Title: At4g02470, AAA-type ATPase family protein in Arabidopsis thaliana

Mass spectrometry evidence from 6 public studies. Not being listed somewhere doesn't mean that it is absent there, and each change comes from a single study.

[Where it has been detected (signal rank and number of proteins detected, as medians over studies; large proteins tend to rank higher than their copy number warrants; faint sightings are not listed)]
* mature pollen [no. 1200 of 3700 (1 study)]
* seed [no. 3700 of 7800 (1 study)]
* seedling [no. 3700 of 6800 (1 study)]
* whole plant [no. 4800 of 10000 (1 study)]

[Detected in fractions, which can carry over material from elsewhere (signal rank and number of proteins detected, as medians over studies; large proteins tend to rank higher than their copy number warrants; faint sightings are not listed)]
* leaf nuclei, nuclear extract [no. 350 of 1600 (1 study)]

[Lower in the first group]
* imbibed (48 h) vs after-ripened seeds, monosomal fraction [seeds of Arabidopsis thaliana accession Cvi-0]: 2.5-fold (n=3)
* Cvi-0 vs Col-0, imbibed seeds, monosomal fraction [seeds of Arabidopsis thaliana accession Cvi-0 vs seeds of Arabidopsis thaliana accession Col-0]: 4-fold (n=3)